# Pseudomonas phage phiKZ Q8SCV4 – PHIKZ208

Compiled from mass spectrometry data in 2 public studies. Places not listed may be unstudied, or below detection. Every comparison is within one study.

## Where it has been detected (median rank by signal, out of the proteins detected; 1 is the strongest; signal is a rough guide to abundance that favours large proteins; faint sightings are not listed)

cultured cells (Pseudomonas aeruginosa with Pseudomonas phage phiKZ) — #630 of 3000 (2 studies, 430 to 830)

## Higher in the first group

phiKZ infection (5 min) vs uninfected, without Juk, in Pseudomonas aeruginosa cells grown in culture: 6.6-fold (n=3)

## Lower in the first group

Juk-expressing vs Juk-lacking cells, both infected with phiKZ for 5 min, in Pseudomonas aeruginosa cells grown in culture: 4.3-fold (n=3)